## Homo sapiens ZNF750 (Zinc finger protein 750)

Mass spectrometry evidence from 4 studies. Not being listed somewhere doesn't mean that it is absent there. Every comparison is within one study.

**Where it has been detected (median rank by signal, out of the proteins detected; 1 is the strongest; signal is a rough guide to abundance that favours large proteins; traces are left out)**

head and neck squamous cell carcinoma tumor	#4300 of 9200 (1 study)

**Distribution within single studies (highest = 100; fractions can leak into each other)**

SK-BR-3 cells 100, HCC1187 cells 93, HCC70 cells 48, LCC2 cells 46, down to HCC1569 cells 38
HCC1599 cells 100, SUM185PE cells 48, MDA-MB-468 cells 44, HCC1937 cells 42, down to HCC2157 cells 31

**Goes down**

large cell neuroendocrine carcinoma vs adenocarcinoma — early-stage non-small cell lung cancer tumours — 1.7× (n=10)